**PS 17:1_18:0**

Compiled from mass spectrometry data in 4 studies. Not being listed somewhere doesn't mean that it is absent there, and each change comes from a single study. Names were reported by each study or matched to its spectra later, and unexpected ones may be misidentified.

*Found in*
17CM98 cells (Canis lupus familiaris) [1 study]
Angus cells (Canis lupus familiaris) [1 study]
Bliley cells (Canis lupus familiaris) [1 study]
C2 cells (Canis lupus familiaris) [1 study]
CML10C2 cells (Canis lupus familiaris) [1 study]
CML6M cells (Canis lupus familiaris) [1 study]
CMT12 cells (Canis lupus familiaris) [1 study]
CMT27 cells (Canis lupus familiaris) [1 study]
CTAC cells (Canis lupus familiaris) [1 study]
Cindy-HSA cells (Canis lupus familiaris) [1 study]
D17 cells (Canis lupus familiaris) [1 study]
DH82 cells (Canis lupus familiaris) [1 study]
Den-HSA cells (Canis lupus familiaris) [1 study]
Jones cells (Canis lupus familiaris) [1 study]
Kinsey cells (Canis lupus familiaris) [1 study]
McKinley cells (Canis lupus familiaris) [1 study]
OS24 cells (Canis lupus familiaris) [1 study]
OSA8 cells (Canis lupus familiaris) [1 study]
SB cells (Canis lupus familiaris) [1 study]
STSA-1 cells (Canis lupus familiaris) [1 study]
Tyler1 cells (Canis lupus familiaris) [1 study]
Tyler2 cells (Canis lupus familiaris) [1 study]
tongue (Homo sapiens) [1 study]
liver (Mus musculus) [1 study]
liver tumor (Mus musculus) [1 study]

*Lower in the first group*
3 days after induction of differentiation vs preadipocytes [primary human subcutaneous white preadipocytes expanded in culture and differentiated into adipocytes]: 1.7x (n=3)